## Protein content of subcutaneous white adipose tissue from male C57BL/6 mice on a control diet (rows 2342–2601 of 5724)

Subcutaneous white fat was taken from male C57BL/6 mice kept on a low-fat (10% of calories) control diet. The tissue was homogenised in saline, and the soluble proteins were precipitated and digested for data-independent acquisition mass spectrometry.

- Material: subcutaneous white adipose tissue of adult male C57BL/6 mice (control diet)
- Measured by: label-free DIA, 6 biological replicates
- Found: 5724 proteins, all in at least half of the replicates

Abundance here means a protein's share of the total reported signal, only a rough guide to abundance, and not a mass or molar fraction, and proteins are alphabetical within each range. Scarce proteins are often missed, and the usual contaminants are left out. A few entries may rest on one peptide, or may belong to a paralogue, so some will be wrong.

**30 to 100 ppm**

| Symbol | Accession | Name |
| --- | --- | --- |
| Abhd15 | Q5F2F2 | Protein ABHD15 |
| Abhd4 | Q8VD66 | (Lyso)-N-acylphosphatidylethanolamine lipase |
| Actl6a | Q9Z2N8 | Actin-like protein 6A |
| Ada | P03958 | Adenosine deaminase |
| Agmo | Q8BS35 | Alkylglycerol monooxygenase |
| Aimp1 | P31230 | Aminoacyl tRNA synthase complex-interacting multifunctional protein 1 |
| Aimp2 | Q8R010 | Aminoacyl tRNA synthase complex-interacting multifunctional protein 2 |
| Alyref | O08583 | THO complex subunit 4 |
| Anks1a | P59672 | Ankyrin repeat and SAM domain-containing protein 1A |
| Aplp2 | Q06335 | Amyloid beta precursor like protein 2 |
| Apoc2 | Q05020 | Apolipoprotein C-II |
| Arap1 | Q4LDD4 | Arf-GAP with Rho-GAP domain, ANK repeat and PH domain-containing protein 1 |
| Arl2 | Q9D0J4 | ADP-ribosylation factor-like protein 2 |
| Atg7 | Q9D906 | Ubiquitin-like modifier-activating enzyme ATG7 |
| Atp6ap1 | Q9R1Q9 | V-type proton ATPase subunit S1 |
| Bcap31 | Q61335 | B-cell receptor-associated protein 31 |
| Bcas1 | Q80YN3 | Breast carcinoma-amplified sequence 1 homolog |
| Borcs6 | Q9D6W8 | BLOC-1-related complex subunit 6 |
| Bzw2 | Q91VK1 | eIF5-mimic protein 1 |
| C1rb | Q8CFG9 | Complement C1r-B subcomponent |
| C2 | P21180 | Complement C2 |
| Ca4 | Q64444 | Carbonic anhydrase 4 |
| Cab39l | Q9DB16 | Calcium-binding protein 39-like |
| Cbfb | Q08024 | Core-binding factor subunit beta |
| Cd14 | P10810 | Monocyte differentiation antigen CD14 |
| Cd209b | Q8CJ91 | CD209 antigen-like protein B |
| Cd74 | P04441 | H-2 class II histocompatibility antigen gamma chain |
| Cdc42ep1 | Q91W92 | Cdc42 effector protein 1 |
| Cdk4 | P30285 | Cyclin-dependent kinase 4 |
| Celf1 | P28659 | CUGBP Elav-like family member 1 |
| Chchd6 | Q91VN4 | MICOS complex subunit Mic25 |
| Chmp2a | Q9DB34 | Charged multivesicular body protein 2a |
| Clptm1 | Q8VBZ3 | Putative lipid scramblase CLPTM1 |
| Cmas | Q99KK2 | N-acylneuraminate cytidylyltransferase |
| Colec12 | Q8K4Q8 | Collectin-12 |
| Crkl | P47941 | Crk-like protein |
| Csnk2a1 | Q60737 | Casein kinase II subunit alpha |
| Cul1 | Q9WTX6 | Cullin-1 |
| Cul3 | Q9JLV5 | Cullin-3 |
| Cyb5r1 | Q9DB73 | NADH-cytochrome b5 reductase 1 |
| Cyp51a1 | Q8K0C4 | Lanosterol 14-alpha demethylase |
| Dctn4 | Q8CBY8 | Dynactin subunit 4 |
| Ddi2 | A2ADY9 | Protein DDI1 homolog 2 |
| Ddx19a | Q61655 | ATP-dependent RNA helicase DDX19A |
| Dennd10 | Q9D8N2 | DENN domain-containing protein 10 |
| Dgat2 | Q9DCV3 | Diacylglycerol O-acyltransferase 2 |
| Dmd | P11531 | Dystrophin |
| Dnaja2 | Q9QYJ0 | DnaJ homolog subfamily A member 2 |
| Dnajc24 | Q91ZF0 | DnaJ homolog subfamily C member 24 |
| Dnajc8 | Q6NZB0 | DnaJ homolog subfamily C member 8 |
| Dock1 | Q8BUR4 | Dedicator of cytokinesis protein 1 |
| Dynlt3 | P56387 | Dynein light chain Tctex-type 3 |
| Ece1 | Q4PZA2 | Endothelin-converting enzyme 1 |
| Echdc3 | Q9D7J9 | Enoyl-CoA hydratase domain-containing protein 3, mitochondrial |
| Eci2 | Q9WUR2 | Enoyl-CoA delta isomerase 2 |
| Eci3 | Q78JN3 | Enoyl-CoA delta isomerase 3, peroxisomal |
| Eif2s2 | Q99L45 | Eukaryotic translation initiation factor 2 subunit 2 |
| Eif2s3x | Q9Z0N1 | Eukaryotic translation initiation factor 2 subunit 3, X-linked |
| Eif5b | Q05D44 | Eukaryotic translation initiation factor 5B |
| Elmo2 | Q8BHL5 | Engulfment and cell motility protein 2 |
| Emc7 | Q9EP72 | Endoplasmic reticulum membrane protein complex subunit 7 |
| Eml3 | Q8VC03 | Echinoderm microtubule-associated protein-like 3 |
| Endog | O08600 | Endonuclease G, mitochondrial |
| Epn1 | Q80VP1 | Epsin-1 |
| F11r | O88792 | Junctional adhesion molecule A |
| Fam136a | Q9CR98 | Protein FAM136A |
| Fam162a | Q9D6U8 | Protein FAM162A |
| Fbxl20 | Q9CZV8 | F-box/LRR-repeat protein 20 |
| Fdxr | Q61578 | NADPH:adrenodoxin oxidoreductase, mitochondrial |
| Fkbp4 | P30416 | Peptidyl-prolyl cis-trans isomerase FKBP4 |
| Fmod | P50608 | Fibromodulin |
| Fmr1 | P35922 | Fragile X messenger ribonucleoprotein 1 |
| Gak | Q99KY4 | Cyclin-G-associated kinase |
| Galns | Q571E4 | N-acetylgalactosamine-6-sulfatase |
| Gfm1 | Q8K0D5 | Elongation factor G, mitochondrial |
| Gga2 | Q6P5E6 | ADP-ribosylation factor-binding protein GGA2 |
| Git1 | Q68FF6 | ARF GTPase-activating protein GIT1 |
| Git2 | Q9JLQ2 | ARF GTPase-activating protein GIT2 |
| Glb1l2 | Q3UPY5 | Beta-galactosidase-1-like protein 2 |
| Gmfg | Q9ERL7 | Glia maturation factor gamma |
| Gmppa | Q922H4 | Mannose-1-phosphate guanylyltransferase regulatory subunit alpha |
| Gpam | Q61586 | Glycerol-3-phosphate acyltransferase 1, mitochondrial |
| Gpc4 | P51655 | Glypican-4 |
| Gpc6 | Q9R087 | Glypican-6 |
| Guk1 | Q64520 | Guanylate kinase |
| Hacd3 | Q8K2C9 | Very-long-chain (3R)-3-hydroxyacyl-CoA dehydratase 3 |
| Hectd3 | Q3U487 | E3 ubiquitin-protein ligase HECTD3 |
| Hemk2 | Q6SKR2 | Methyltransferase HEMK2 |
| Hgsnat | Q3UDW8 | Heparan-alpha-glucosaminide N-acetyltransferase |
| Hmgb2 | P30681 | High mobility group protein B2 |
| Hmox2 | O70252 | Heme oxygenase 2 |
| Htatip2 | Q9Z2G9 | Protein HTATIP2 |
| Icam1 | P13597 | Intercellular adhesion molecule 1 |
| Ier3ip1 | Q9CR20 | Immediate early response 3-interacting protein 1 |
| Ifi205a | Q8CGE8 | Interferon-activable protein 205-A |
| Igbp1 | Q61249 | Immunoglobulin-binding protein 1 |
| Ilvbl | Q8BU33 | 2-hydroxyacyl-CoA lyase 2 |
| Ipo9 | Q91YE6 | Importin-9 |
| Itga11 | P61622 | Integrin alpha-11 |
| Itga9 | B8JK39 | Integrin alpha-9 |
| Itgav | P43406 | Integrin alpha-V |
| Kbtbd11 | Q8BNW9 | Kelch repeat and BTB domain-containing protein 11 |
| Kdsr | Q6GV12 | 3-ketodihydrosphingosine reductase |
| Lbr | Q3U9G9 | Delta(14)-sterol reductase LBR |
| Letmd1 | Q924L1 | LETM1 domain-containing protein 1 |
| Lims2 | Q91XD2 | LIM and senescent cell antigen-like-containing domain protein 2 |
| Lnpk | Q7TQ95 | Endoplasmic reticulum junction formation protein lunapark |
| Lrrc57 | Q9D1G5 | Leucine-rich repeat-containing protein 57 |
| Lsm6 | P62313 | U6 snRNA-associated Sm-like protein LSm6 |
| Ltc4s | Q60860 | Leukotriene C4 synthase |
| Ly6e | Q64253 | Lymphocyte antigen 6E |
| Man2a1 | P27046 | Alpha-mannosidase 2 |
| Manf | Q9CXI5 | Mesencephalic astrocyte-derived neurotrophic factor |
| Map6 | Q7TSJ2 | Microtubule-associated protein 6 |
| Masp2 | Q91WP0 | Mannan-binding lectin serine protease 2 |
| Mcm2 | P97310 | DNA replication licensing factor MCM2 |
| Me2 | Q99KE1 | NAD-dependent malic enzyme, mitochondrial |
| Memo1 | Q91VH6 | Protein MEMO1 |
| Mfap2 | P55002 | Microfibrillar-associated protein 2 |
| Mfsd8 | Q8BH31 | Major facilitator superfamily domain-containing protein 8 |
| Mme | Q61391 | Neprilysin |
| Mpst | Q99J99 | 3-mercaptopyruvate sulfurtransferase |
| Mrpl4 | Q9DCU6 | Large ribosomal subunit protein uL4m |
| Mrpl9 | Q99N94 | Large ribosomal subunit protein bL9m |
| Mtdh | Q80WJ7 | Protein LYRIC |
| Mustn1 | Q99JI1 | Musculoskeletal embryonic nuclear protein 1 |
| Nck1 | Q99M51 | SH2/SH3 adapter protein Nck1 |
| Nckap1 | P28660 | Nck-associated protein 1 |
| Ndufb8 | Q9D6J5 | NADH dehydrogenase [ubiquinone] 1 beta subcomplex subunit 8, mitochondrial |
| Ndufv3 | Q8BK30 | NADH dehydrogenase [ubiquinone] flavoprotein 3, mitochondrial |
| Nefl | P08551 | Neurofilament light polypeptide |
| Nenf | Q9CQ45 | Neudesin |
| Nfix | P70257 | Nuclear factor 1 X-type |
| Ngly1 | Q9JI78 | Peptide-N(4)-(N-acetyl-beta-glucosaminyl)asparagine amidase |
| Nipsnap3b | Q9CQE1 | Protein NipSnap homolog 3B |
| Nisch | Q80TM9 | Nischarin |
| Nit1 | Q8VDK1 | Deaminated glutathione amidase |
| Nme3 | Q9WV85 | Nucleoside diphosphate kinase 3 |
| Nmral1 | Q8K2T1 | NmrA-like family domain-containing protein 1 |
| Nmt1 | O70310 | Glycylpeptide N-tetradecanoyltransferase 1 |
| Nsun2 | Q1HFZ0 | RNA cytosine C(5)-methyltransferase NSUN2 |
| Ntrk2 | P15209 | BDNF/NT-3 growth factors receptor |
| Nudt19 | P11930 | Acyl-coenzyme A diphosphatase NUDT19 |
| Nudt2 | P56380 | Bis(5'-nucleosyl)-tetraphosphatase [asymmetrical] |
| Opa1 | P58281 | Dynamin-like GTPase OPA1, mitochondrial |
| Oxsm | Q9D404 | 3-oxoacyl-[acyl-carrier-protein] synthase, mitochondrial |
| P01630 | P01630 | Ig kappa chain V-II region 7S34.1 |
| P01634 | P01634 | Ig kappa chain V-V region MOPC 21 |
| P01665 | P01665 | Ig kappa chain V-III region PC 7043 |
| P01806 | P01806 | Ig heavy chain V region 441 |
| P18528 | P18528 | Ig heavy chain V region 6.96 |
| P3h1 | Q3V1T4 | Prolyl 3-hydroxylase 1 |
| Pafah1b3 | Q61205 | Platelet-activating factor acetylhydrolase IB subunit alpha1 |
| Pald1 | P70261 | Paladin |
| Pank3 | Q8R2W9 | Pantothenate kinase 3 |
| Pcnp | Q6P8I4 | PEST proteolytic signal-containing nuclear protein |
| Pcp4 | P63054 | Calmodulin regulator protein PCP4 |
| Pcyt1a | P49586 | Choline-phosphate cytidylyltransferase A |
| Pdk1 | Q8BFP9 | [Pyruvate dehydrogenase (acetyl-transferring)] kinase isozyme 1, mitochondrial |
| Pex16 | Q91XC9 | Peroxisomal membrane protein PEX16 |
| Pex19 | Q8VCI5 | Peroxisomal biogenesis factor 19 |
| Pfas | Q5SUR0 | Phosphoribosylformylglycinamidine synthase |
| Pi4ka | E9Q3L2 | Phosphatidylinositol 4-kinase alpha |
| Pik3r1 | P26450 | Phosphatidylinositol 3-kinase regulatory subunit alpha |
| Pkn2 | Q8BWW9 | Serine/threonine-protein kinase N2 |
| Plek | Q9JHK5 | Pleckstrin |
| Plod1 | Q9R0E2 | Procollagen-lysine,2-oxoglutarate 5-dioxygenase 1 |
| Pmvk | Q9D1G2 | Phosphomevalonate kinase |
| Pnpt1 | Q8K1R3 | Polyribonucleotide nucleotidyltransferase 1, mitochondrial |
| Ppp1r1a | Q9ERT9 | Protein phosphatase 1 regulatory subunit 1A |
| Prkra | Q9WTX2 | Interferon-inducible double-stranded RNA-dependent protein kinase activator A |
| Prpf8 | Q99PV0 | Pre-mRNA-processing-splicing factor 8 |
| Prpsap1 | Q9D0M1 | Phosphoribosyl pyrophosphate synthase-associated protein 1 |
| Prune1 | Q8BIW1 | Exopolyphosphatase PRUNE1 |
| Psme3 | P61290 | Proteasome activator complex subunit 3 |
| Pter | Q60866 | N-acetyltaurine hydrolase |
| Ptrh2 | Q8R2Y8 | Peptidyl-tRNA hydrolase 2, mitochondrial |
| Pym1 | Q8CHP5 | Partner of Y14 and mago |
| Rab22a | P35285 | Ras-related protein Rab-22A |
| Rab9a | Q9R0M6 | Ras-related protein Rab-9A |
| Rabggta | Q9JHK4 | Geranylgeranyl transferase type-2 subunit alpha |
| Rassf2 | Q8BMS9 | Ras association domain-containing protein 2 |
| Rbm39 | Q8VH51 | RNA-binding protein 39 |
| Rbms1 | Q91W59 | RNA-binding motif, single-stranded-interacting protein 1 |
| Rdh14 | Q9ERI6 | Retinol dehydrogenase 14 |
| Retreg3 | Q9CQV4 | Reticulophagy regulator 3 |
| Retsat | Q64FW2 | All-trans-retinol 13,14-reductase |
| Rexo2 | Q9D8S4 | Oligoribonuclease, mitochondrial |
| Rgn | Q64374 | Regucalcin |
| Ric8a | Q3TIR3 | Chaperone Ric-8A |
| Rimoc1 | Q8BR90 | RAB7A-interacting MON1-CCZ1 complex subunit 1 |
| Rmdn2 | Q8BSE0 | Regulator of microtubule dynamics protein 2 |
| Rnase4 | Q9JJH1 | Ribonuclease 4 |
| Rpl37a | P61514 | Large ribosomal subunit protein eL43 |
| Sbf2 | E9PXF8 | Myotubularin-related protein 13 |
| Sccpdh | Q8R127 | Saccharopine dehydrogenase-like oxidoreductase |
| Sec23b | Q9D662 | Protein transport protein Sec23B |
| Sema4a | Q62178 | Semaphorin-4A |
| Sf3b3 | Q921M3 | Splicing factor 3B subunit 3 |
| Sh3kbp1 | Q8R550 | SH3 domain-containing kinase-binding protein 1 |
| Shpk | Q9D5J6 | Sedoheptulokinase |
| Slc12a9 | Q99MR3 | Solute carrier family 12 member 9 |
| Slc2a1 | P17809 | Solute carrier family 2, facilitated glucose transporter member 1 |
| Slc7a5 | Q9Z127 | Large neutral amino acids transporter small subunit 1 |
| Snap23 | O09044 | Synaptosomal-associated protein 23 |
| Snap29 | Q9ERB0 | Synaptosomal-associated protein 29 |
| Snrpd1 | P62315 | Small nuclear ribonucleoprotein Sm D1 |
| Sorbs3 | Q9R1Z8 | Vinexin |
| Spg21 | Q9CQC8 | Maspardin |
| Spinkl | Q8CEK3 | Serine protease inhibitor kazal-like protein, minor form |
| Srrt | Q99MR6 | Serrate RNA effector molecule homolog |
| Srsf6 | Q3TWW8 | Serine/arginine-rich splicing factor 6 |
| Stat3 | P42227 | Signal transducer and activator of transcription 3 |
| Stk39 | Q9Z1W9 | STE20/SPS1-related proline-alanine-rich protein kinase |
| Strn | O55106 | Striatin |
| Strn3 | Q9ERG2 | Striatin-3 |
| Stub1 | Q9WUD1 | E3 ubiquitin-protein ligase CHIP |
| Sub1 | P11031 | Activated RNA polymerase II transcriptional coactivator p15 |
| Susd2 | Q9DBX3 | Sushi domain-containing protein 2 |
| Swap70 | Q6A028 | Switch-associated protein 70 |
| Syk | P48025 | Tyrosine-protein kinase SYK |
| Tap1 | P21958 | Antigen peptide transporter 1 |
| Tapbpl | Q8VD31 | Tapasin-related protein |
| Tas2r40 | Q7TQB8 | Taste receptor type 2 member 40 |
| Tbcc | Q8VCN9 | Tubulin-specific chaperone C |
| Tcn2 | O88968 | Transcobalamin-2 |
| Thbd | P15306 | Thrombomodulin |
| Tiprl | Q8BH58 | TIP41-like protein |
| Tmem167a | Q9CR64 | Protein kish-A |
| Tnfaip8l2 | Q9D8Y7 | Tumor necrosis factor alpha-induced protein 8-like protein 2 |
| Tor1aip2 | Q8BYU6 | Torsin-1A-interacting protein 2 |
| Tpmt | O55060 | Thiopurine S-methyltransferase |
| Trappc11 | B2RXC1 | Trafficking protein particle complex subunit 11 |
| Trappc2l | Q9JME7 | Trafficking protein particle complex subunit 2-like protein |
| Trappc5 | Q9CQA1 | Trafficking protein particle complex subunit 5 |
| Tsnax | Q9QZE7 | Translin-associated protein X |
| Tspan13 | Q9D8C2 | Tetraspanin-13 |
| Tsr2 | Q8C8T8 | Pre-rRNA-processing protein TSR2 homolog |
| Txlna | Q6PAM1 | Alpha-taxilin |
| Txndc9 | Q9CQ79 | Thioredoxin domain-containing protein 9 |
| Uba5 | Q8VE47 | Ubiquitin-like modifier-activating enzyme 5 |
| Uba6 | Q8C7R4 | Ubiquitin-like modifier-activating enzyme 6 |
| Ufl1 | Q8CCJ3 | E3 UFM1-protein ligase 1 |
| Unc119 | Q9Z2R6 | Protein unc-119 homolog A |
| Uqcr10 | Q8R1I1 | Cytochrome b-c1 complex subunit 9 |
| Usp8 | Q80U87 | Ubiquitin carboxyl-terminal hydrolase 8 |
| Vac14 | Q80WQ2 | Protein VAC14 homolog |
| Vasp | P70460 | Vasodilator-stimulated phosphoprotein |
| Vps11 | Q91W86 | Vacuolar protein sorting-associated protein 11 homolog |
| Vps18 | Q8R307 | Vacuolar protein sorting-associated protein 18 homolog |
| Vps26c | O35075 | Vacuolar protein sorting-associated protein 26C |
| Wdr12 | Q9JJA4 | Ribosome biogenesis protein WDR12 |
| Wdr13 | Q91V09 | WD repeat-containing protein 13 |
| Wipf1 | Q8K1I7 | WAS/WASL-interacting protein family member 1 |
| Wls | Q6DID7 | Protein wntless homolog |
| Wwox | Q91WL8 | WW domain-containing oxidoreductase |
| Yap1 | P46938 | Transcriptional coactivator YAP1 |
| Yipf5 | Q9EQQ2 | Protein YIPF5 |
| Zbp1 | Q9QY24 | Z-DNA-binding protein 1 |
| Znrd2 | P56873 | Protein ZNRD2 |